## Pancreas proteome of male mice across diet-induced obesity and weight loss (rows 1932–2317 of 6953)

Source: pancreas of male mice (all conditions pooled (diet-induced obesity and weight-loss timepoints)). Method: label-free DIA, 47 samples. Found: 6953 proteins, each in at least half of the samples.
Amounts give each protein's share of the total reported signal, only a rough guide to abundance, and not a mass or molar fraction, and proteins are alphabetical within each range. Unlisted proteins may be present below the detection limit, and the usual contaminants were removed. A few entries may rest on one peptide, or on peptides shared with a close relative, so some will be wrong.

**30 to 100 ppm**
Aladin (Aaas); Acetoacetyl-CoA synthetase (Aacs); AP2-associated protein kinase 1 (Aak1); Acetyl-CoA carboxylase 2 (Acacb); Acetyl-CoA acetyltransferase, cytosolic (Acat2); Apoptotic chromatin condensation inducer in the nucleus (Acin1); Cytosolic acyl coenzyme A thioester hydrolase (Acot7); Lysophosphatidic acid phosphatase type 6 (Acp6); Medium-chain acyl-CoA ligase ACSF2, mitochondrial (Acsf2); Malonate--CoA ligase ACSF3, mitochondrial (Acsf3); Actin-like protein 6A (Actl6a); Alpha-actinin-3 (Actn3); Disintegrin and metalloproteinase domain-containing protein 10 (Adam10); Acireductone dioxygenase (Adi1); Mitochondrial inner membrane m-AAA protease component AFG3L2 (Afg3l2); Dolichyl pyrophosphate Glc1Man9GlcNAc2 alpha-1,3-glucosyltransferase (Alg8); Alpha-1,2-mannosyltransferase ALG9 (Alg9).
Ankyrin-3 (Ank3); Amine oxidase [copper-containing] 3 (Aoc3); AP-1 complex subunit sigma-1A (Ap1s1); AP-2 complex subunit alpha-1 (Ap2a1); Adenomatous polyposis coli protein (Apc); Apoptosis inhibitor 5 (Api5); Methylthioribulose-1-phosphate dehydratase (Apip); Brefeldin A-inhibited guanine nucleotide-exchange protein 2 (Arfgef2); Arfaptin-2 (Arfip2); Arginase-2, mitochondrial (Arg2); Rho GTPase-activating protein 17 (Arhgap17); Rho GDP-dissociation inhibitor 2 (Arhgdib); Rho guanine nucleotide exchange factor 16 (Arhgef16); E3 ubiquitin-protein ligase ARIH1 (Arih1); Asporin (Aspn); Ubiquitin-like modifier-activating enzyme ATG7 (Atg7); V-type proton ATPase 116 kDa subunit a 1 (Atp6v0a1).
V-type proton ATPase subunit C 1 (Atp6v1c1); V-type proton ATPase subunit D (Atp6v1d); Ataxin-2 (Atxn2); Lipid droplet-regulating VLDL assembly factor AUP1 (Aup1); Beta-2-microglobulin (B2m); Beta-1,4-galactosyltransferase 1 (B4galt1); BAG family molecular chaperone regulator 3 (Bag3); Large proline-rich protein BAG6 (Bag6); Apoptosis regulator BAX (Bax); Basal cell adhesion molecule (Bcam); BRCA2 and CDKN1A-interacting protein (Bccip); Bcl-2-associated transcription factor 1 (Bclaf1); Class A basic helix-loop-helix protein 15 (Bhlha15); Myc box-dependent-interacting protein 1 (Bin1); UPF0696 protein C11orf68 homolog (Bles03); Calcium-binding protein 39-like (Cab39l); Cell adhesion molecule 1 (Cadm1).
Calcium/calmodulin-dependent protein kinase type II subunit beta (Camk2b); Chromobox protein homolog 1 (Cbx1); Chromobox protein homolog 3 (Cbx3); Copper chaperone for superoxide dismutase (Ccs); CD82 antigen (Cd82); Cholesin (Chlsn); Carbohydrate sulfotransferase 2 (Chst2); CAP-Gly domain-containing linker protein 1 (Clip1); Clustered mitochondria protein homolog (Cluh); CCR4-NOT transcription complex subunit 1 (Cnot1); COP9 signalosome complex subunit 6 (Cops6); Cytochrome c oxidase copper chaperone (Cox17); Cytochrome c oxidase subunit 7C, mitochondrial (Cox7c); Cleavage and polyadenylation specificity factor subunit 7 (Cpsf7); Cystatin-C (Cst3); C-terminal-binding protein 1 (Ctbp1); Procathepsin L (Ctsl).
Cullin-5 (Cul5); Protein CutA (Cuta); Cytoglobin (Cygb); Drebrin-like protein (Dbnl); Dynactin subunit 3 (Dctn3); DCN1-like protein 1 (Dcun1d1); Aromatic-L-amino-acid decarboxylase (Ddc); Protein DEK (Dek); ATP-dependent RNA helicase DHX29 (Dhx29); Dystrophin (Dmd); DnaJ homolog subfamily C member 11 (Dnajc11); DnaJ homolog subfamily C member 7 (Dnajc7); Dedicator of cytokinesis protein 1 (Dock1); Dipeptidyl peptidase 4 (Dpp4); Dipeptidyl peptidase 9 (Dpp9); Desmoglein-2 (Dsg2); Desmoplakin (Dsp).
Dual specificity protein phosphatase 23 (Dusp23); Cytoplasmic dynein 1 light intermediate chain 2 (Dync1li2); Delta(3,5)-Delta(2,4)-dienoyl-CoA isomerase, mitochondrial (Ech1); Enoyl-CoA delta isomerase 2 (Eci2); ER degradation-enhancing alpha-mannosidase-like protein 3 (Edem3); EH domain-containing protein 1 (Ehd1); Eukaryotic translation initiation factor 4E type 2 (Eif4e2); Elongator complex protein 1 (Elp1); Junctional adhesion molecule A (F11r); Coagulation factor XIII A chain (F13a1); FAS-associated factor 2 (Faf2); Oxaloacetate tautomerase FAHD1, mitochondrial (Fahd1); Oxaloacetate tautomerase Fahd2a, mitochondrial (Fahd2a); Glycosaminoglycan xylosylkinase (Fam20b); Protein FAM3C (Fam3c); FERM, ARHGEF and pleckstrin domain-containing protein 1 (Farp1); FERM, ARHGEF and pleckstrin domain-containing protein 2 (Farp2).
Fermitin family homolog 2 (Fermt2); Peptidyl-prolyl cis-trans isomerase FKBP5 (Fkbp5); Dimethylaniline monooxygenase [N-oxide-forming] 2 (Fmo2); Ras GTPase-activating protein-binding protein 2 (G3bp2); Lysosomal alpha-glucosidase (Gaa); Galactose mutarotase (Galm); 1,4-alpha-glucan-branching enzyme (Gbe1); Guanylate-binding protein 2 (Gbp2); ADP-ribosylation factor-binding protein GGA1 (Gga1); GRB10-interacting GYF protein 2 (Gigyf2); Glycolipid transfer protein (Gltp); Glutamine synthetase (Glul); Bifunctional UDP-N-acetylglucosamine 2-epimerase/N-acetylmannosamine kinase (Gne); Glucosamine-6-phosphate deaminase 1 (Gnpda1); Golgin subfamily A member 3 (Golga3); Golgi phosphoprotein 3-like (Golph3l); Golgi-associated PDZ and coiled-coil motif-containing protein (Gopc).
Golgi SNAP receptor complex member 2 (Gosr2); General transcription factor II-I (Gtf2i); Guanylate kinase (Guk1); Glycogenin-1 (Gyg1); HBS1-like protein (Hbs1l); Host cell factor 1 (Hcfc1); Adenosine 5'-monophosphoramidase HINT3 (Hint3); Huntingtin-interacting protein 1-related protein (Hip1r); Hexokinase-2 (Hk2); High mobility group protein B3 (Hmgb3); Heterogeneous nuclear ribonucleoprotein U-like protein 1 (Hnrnpul1); Haptoglobin (Hp); Islet cell autoantigen 1 (Ica1); Immunoglobulin-binding protein 1 (Igbp1); Integrin beta-4 (Itgb4); Inositol 1,4,5-trisphosphate receptor-interacting protein-like 2 (Itpripl2); Junction plakoglobin (Jup).
3-ketodihydrosphingosine reductase (Kdsr); Kinesin-like protein KIF2A (Kif2a); Kinectin (Ktn1); L-2-hydroxyglutarate dehydrogenase, mitochondrial (L2hgdh); Ragulator complex protein LAMTOR1 (Lamtor1); Glutathione S-transferase LANCL1 (Lancl1); Galectin-9 (Lgals9); Endoplasmic reticulum junction formation protein lunapark (Lnpk); Lipopolysaccharide-responsive and beige-like anchor protein (Lrba); Leucine-rich repeat flightless-interacting protein 1 (Lrrfip1); U6 snRNA-associated Sm-like protein LSm4 (Lsm4); U6 snRNA-associated Sm-like protein LSm8 (Lsm8); Putative RNA-binding protein Luc7-like 2 (Luc7l2); Luc7-like protein 3 (Luc7l3); Cell growth-regulating nucleolar protein (Lyar); LYR motif-containing protein 4 (Lyrm4); Cation-dependent mannose-6-phosphate receptor (M6pr).
Microtubule-actin cross-linking factor 1, isoforms 1/2/3/4 (Macf1); Core histone macro-H2A.2 (Macroh2a2); Alpha-mannosidase 2C1 (Man2c1); Microtubule-associated protein 1 light chain 3 beta (Map1lc3b); Dual specificity mitogen-activated protein kinase kinase 4 (Map2k4); Microtubule-associated protein 4 (Map4); Magnesium-dependent phosphatase 1 (Mdp1); eEF1A lysine and N-terminal methyltransferase (Mettl13); N(6)-adenosine-methyltransferase catalytic subunit METTL3 (Mettl3); Microfibrillar-associated protein 5 (Mfap5); Migration and invasion enhancer 1 (Mien1); MAP kinase-interacting serine/threonine-protein kinase 1 (Mknk1); MOB kinase activator 2 (Mob2); MOB-like protein phocein (Mob4); Mitochondrial pyruvate carrier 1 (Mpc1); Large ribosomal subunit protein mL55 (Mrpl55); Small ribosomal subunit protein bS1m (Mrps28).
mRNA turnover protein 4 homolog (Mrto4); Mucin-1 (Muc1); Unconventional myosin-XVIIIa (Myo18a); NEDD8-activating enzyme E1 regulatory subunit (Nae1); Neurobeachin (Nbea); SH2/SH3 adapter protein Nck1 (Nck1); Nicastrin (Ncstn); NADH dehydrogenase [ubiquinone] 1 alpha subcomplex assembly factor 2 (Ndufaf2); NADH dehydrogenase [ubiquinone] 1 beta subcomplex subunit 1 (Ndufb1); NADH dehydrogenase [ubiquinone] flavoprotein 3, mitochondrial (Ndufv3); Ribosome quality control complex subunit NEMF (Nemf); Peptide-N(4)-(N-acetyl-beta-glucosaminyl)asparagine amidase (Ngly1); Na(+)/H(+) exchange regulatory cofactor NHE-RF2 (Nherf2); NIF3-like protein 1 (Nif3l1); Neurolysin, mitochondrial (Nln); H/ACA ribonucleoprotein complex subunit 3 (Nop10); Ribosyldihydronicotinamide dehydrogenase [quinone] (Nqo2).
Sterol-4-alpha-carboxylate 3-dehydrogenase, decarboxylating (Nsdhl); Cytosolic 5'-nucleotidase 3A (Nt5c3a); NudC domain-containing protein 2 (Nudcd2); Nuclear pore complex protein Nup93 (Nup93); OCIA domain-containing protein 1 (Ociad1); Dynamin-like GTPase OPA1, mitochondrial (Opa1); Olfactory receptor 5T9 (Or5t9); ORM1-like protein 2 (Ormdl2); Ig heavy chain V region AC38 205.12 (P06330); Polyadenylate-binding protein 2 (Pabpn1); Peroxisomal N(1)-acetyl-spermine/spermidine oxidase (Paox); Alpha-parvin (Parva); Protein PBDC1 (Pbdc1); Proliferating cell nuclear antigen (Pcna); Programmed cell death protein 5 (Pdcd5); [Pyruvate dehydrogenase (acetyl-transferring)] kinase isozyme 1, mitochondrial (Pdk1); Protein pelota homolog (Pelo).
Prefoldin subunit 1 (Pfdn1); Prefoldin subunit 6 (Pfdn6); ATP-dependent 6-phosphofructokinase, liver type (Pfkl); ATP-dependent 6-phosphofructokinase, muscle type (Pfkm); Phosphatidylinositol-binding clathrin assembly protein (Picalm); Pyruvate kinase PKLR (Pklr); Placenta-specific gene 8 protein (Plac8); Mitochondrial-processing peptidase subunit beta (Pmpcb); Protein O-linked-mannose beta-1,4-N-acetylglucosaminyltransferase 2 (Pomgnt2); Phosphopantothenate--cysteine ligase (Ppcs); Peptidyl-prolyl cis-trans isomerase F, mitochondrial (Ppif); Serine/threonine-protein phosphatase PP1-beta catalytic subunit (Ppp1cb); Serine/threonine-protein phosphatase 4 regulatory subunit 4 (Ppp4r4); cAMP-dependent protein kinase type II-beta regulatory subunit (Prkar2b); Protein arginine N-methyltransferase 5 (Prmt5); Prolyl-tRNA synthetase associated domain-containing protein 1 (Prorsd1); Pre-mRNA-processing factor 6 (Prpf6).
Peroxiredoxin-like 2A (Prxl2a); 26S proteasome non-ATPase regulatory subunit 9 (Psmd9); Phosphatidylserine synthase 1 (Ptdss1); N-acetyltaurine hydrolase (Pter); Uncharacterized protein FLJ45252 homolog (Q6PIU9); Ras-related protein Rab-3A (Rab3a); Geranylgeranyl transferase type-2 subunit alpha (Rabggta); RNA-binding protein Raly (Raly); Ran-binding protein 3 (Ranbp3); Ras and EF-hand domain-containing protein homolog (Rasef); CAAX prenyl protease 2 (Rce1); Retinol dehydrogenase 11 (Rdh11); Regulator of G-protein signaling 10 (Rgs10); Regulator of microtubule dynamics protein 1 (Rmdn1); Regulator of microtubule dynamics protein 3 (Rmdn3); RNA polymerase II-associated protein 1 (Rpap1); Regulation of nuclear pre-mRNA domain-containing protein 1B (Rprd1b).
Ribosomal protein S6 kinase alpha-3 (Rps6ka3); Ras-related GTP-binding protein A (Rraga); Ras-related protein R-Ras (Rras); Ribosome biogenesis regulatory protein homolog (Rrs1); RUN domain-containing protein 1 (Rundc1); RuvB-like 1 (Ruvbl1); RuvB-like 2 (Ruvbl2); RWD domain-containing protein 1 (Rwdd1); Spliceosome associated factor 3, U4/U6 recycling protein (Sart3); Secretory carrier-associated membrane protein 1 (Scamp1); Secretory carrier-associated membrane protein 4 (Scamp4); Lysosome membrane protein 2 (Scarb2); Saccharopine dehydrogenase-like oxidoreductase (Sccpdh); Protein SCO1 homolog, mitochondrial (Sco1); Succinate dehydrogenase cytochrome b560 subunit, mitochondrial (Sdhc); Selenoprotein M (Selenom); Septin-9 (Septin9).
Alpha-1-antitrypsin 1-5 (Serpina1e); Antithrombin-III (Serpinc1); Splicing factor 3A subunit 1 (Sf3a1); Vesicle transport protein SFT2B (Sft2d2); Small glutamine-rich tetratricopeptide repeat-containing protein alpha (Sgta); SH2 domain-containing protein 4A (Sh2d4a); SH3 domain-binding glutamic acid-rich-like protein 2 (Sh3bgrl2); Nucleotide exchange factor SIL1 (Sil1); Neutral amino acid transporter B(0) (Slc1a5); Mitochondrial glutamate carrier 1 (Slc25a22); Long-chain fatty acid transport protein 1 (Slc27a1); Solute carrier family 38 member 10 (Slc38a10); Sodium-coupled neutral amino acid symporter 2 (Slc38a2); SWI/SNF complex subunit SMARCC1 (Smarcc1); SWI/SNF-related matrix-associated actin-dependent regulator of chromatin subfamily D member 3 (Smarcd3); Cyclic GMP-AMP phosphodiesterase SMPDL3A (Smpdl3a); Vacuolar-sorting protein SNF8 (Snf8).
U5 small nuclear ribonucleoprotein 40 kDa protein (Snrnp40); Small nuclear ribonucleoprotein F (Snrpf); Sorting nexin-12 (Snx12); Sorting nexin-6 (Snx6); SPRY domain-containing protein 4 (Spryd4); Proto-oncogene tyrosine-protein kinase Src (Src); SRSF protein kinase 1 (Srpk1); Serine/arginine repetitive matrix protein 1 (Srrm1); Serrate RNA effector molecule homolog (Srrt); FACT complex subunit SSRP1 (Ssrp1); STE20/SPS1-related proline-alanine-rich protein kinase (Stk39); Striatin-3 (Strn3); Syntaxin-binding protein 2 (Stxbp2); Protein SGT1 homolog (Sugt1); Small ubiquitin-related modifier 1 (Sumo1); Transcription elongation factor SPT5 (Supt5h); Synapse-associated protein 1 (Syap1).
Threonine--tRNA ligase, mitochondrial (Tars2); Threonine--tRNA ligase 2, cytoplasmic (Tars3); Transcription elongation factor A protein 1 (Tcea1); Ribosome quality control complex subunit TCF25 (Tcf25); Testin (Tes); THUMP domain-containing protein 1 (Thumpd1); tRNA (guanine(6)-N(2))-methyltransferase THUMP3 (Thumpd3); Tight junction protein 2 (Tjp2); Triokinase/FMN cyclase (Tkfc); Transmembrane protein 11, mitochondrial (Tmem11); Transmembrane protein 126A (Tmem126a); Transmembrane protein 205 (Tmem205); Transmembrane protein 208 (Tmem208); Transmembrane protein 263 (Tmem263); Transmembrane protein 41B (Tmem41b); Thymosin beta-10 (Tmsb10); Target of Myb1 membrane trafficking protein (Tom1).
Transmembrane O-methyltransferase homolog (Tomt); Torsin-1A-interacting protein 1 (Tor1aip1); Tubulin polymerization-promoting protein (Tppp); Tumor susceptibility gene 101 protein (Tsg101); Golgi apparatus membrane protein TVP23 homolog B (Tvp23b); Ubiquitin-conjugating enzyme E2 Z (Ube2z); Protein unc-80 homolog (Unc80); Vasodilator-stimulated phosphoprotein (Vasp); Guanine nucleotide exchange factor VAV3 (Vav3); Prefoldin subunit 3 (Vbp1); Vacuolar protein sorting-associated protein 45 (Vps45); Vacuolar protein sorting-associated protein 51 homolog (Vps51); Vacuolar protein sorting-associated protein VTA1 homolog (Vta1); Vesicle transport through interaction with t-SNAREs homolog 1B (Vti1b); Actin-binding protein WASF2 (Wasf2); WD repeat-containing protein 11 (Wdr11); 5'-3' exoribonuclease 2 (Xrn2).
Protein YIF1A (Yif1a); Protein YIF1B (Yif1b); Protein YIPF4 (Yipf4); Zinc finger protein ZPR1 (Zpr1); Centromere/kinetochore protein zw10 homolog (Zw10).

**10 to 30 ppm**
Peripheral plasma membrane protein CASK (Cask); Cell cycle and apoptosis regulator protein 2 (Ccar2); Leukocyte surface antigen CD47 (Cd47); Cyclin-dependent kinase 5 (Cdk5); Cingulin (Cgn); Cytochrome c oxidase assembly factor 3 homolog, mitochondrial (Coa3); Carnitine O-acetyltransferase (Crat); Putative hydrolase DDAH2 (Ddah2); EGF domain-specific O-linked N-acetylglucosamine transferase (Eogt); Protein FAM241B (Fam241b); Focadhesin (Focad); Ras GTPase-activating protein-binding protein 1 (G3bp1); GTPase-activating protein and VPS9 domain-containing protein 1 (Gapvd1); Histone deacetylase 1 (Hdac1); Hepatocyte growth factor-regulated tyrosine kinase substrate (Hgs); Kinesin light chain 4 (Klc4); Importin subunit alpha-4 (Kpna3); La-related protein 4B (Larp4b); Galectin-12 (Lgals12); Protein LSM12 (Lsm12); U6 snRNA-associated Sm-like protein LSm6 (Lsm6); Ensconsin (Map7); Membrane-bound acylglycerophosphatidylinositol O-acyltransferase MBOAT7 (Mboat7); Monoglyceride lipase (Mgll); Unconventional myosin-VI (Myo6); Cysteine desulfurase (Nfs1).
Protein NipSnap homolog 1 (Nipsnap1); Cytosolic purine 5'-nucleotidase (Nt5c2); ADP-sugar pyrophosphatase (Nudt5); Nuclear pore complex protein Nup98-Nup96 (Nup98); Protein-L-isoaspartate(D-aspartate) O-methyltransferase (Pcmt1); PRKCA-binding protein (Pick1); Phospholipase A and acyltransferase 3 (Plaat3); Liprin-beta-1 (Ppfibp1); Lysosomal thioesterase PPT2 (Ppt2); Prominin-2 (Prom2); U4/U6 small nuclear ribonucleoprotein Prp31 (Prpf31); Tyrosine-protein phosphatase non-receptor type 1 (Ptpn1); Tyrosine-protein phosphatase non-receptor type 11 (Ptpn11); Protein C19orf12 homolog (Q8WUR0); E3 SUMO-protein ligase RanBP2 (Ranbp2); Rap1 GTPase-activating protein 2 (Rap1gap2); RNA-binding protein 14 (Rbm14); Retinol-binding protein 2 (Rbp2); Retinol-binding protein 4 (Rbp4); RalBP1-associated Eps domain-containing protein 2 (Reps2); Protein XRP2 (Rp2); Probable ribosome biogenesis protein RLP24 (Rsl24d1); Protein S100-A13 (S100a13); Nucleoporin SEH1 (Seh1l); Ethanolaminephosphotransferase 1 (Selenoi); SRSF protein kinase 2 (Srpk2).
Mitochondrial import inner membrane translocase subunit Tim9 (Timm9); Transmembrane protein 256 (Tmem256); Tensin-3 (Tns3); Thiamine pyrophosphokinase 1 (Tpk1); Translin-associated protein X (Tsnax); UDP-N-acetylhexosamine pyrophosphorylase (Uap1).